# Felis catus NDUFS2 (NADH dehydrogenase [ubiquinone] iron-sulfur protein 2, mitochondrial) [A0A2I2UAA2]

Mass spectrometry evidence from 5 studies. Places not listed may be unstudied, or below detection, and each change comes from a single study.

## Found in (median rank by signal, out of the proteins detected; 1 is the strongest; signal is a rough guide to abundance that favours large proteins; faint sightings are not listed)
skeletal muscle  rank 360 of 2100 (1 study)
brain  rank 330 of 1300 (1 study)
renal medulla  rank 450 of 2400 (1 study)
renal cortex  rank 510 of 2600 (1 study)
heart  rank 270 of 530 (1 study)
oocytes  rank 1400 of 3200 (1 study)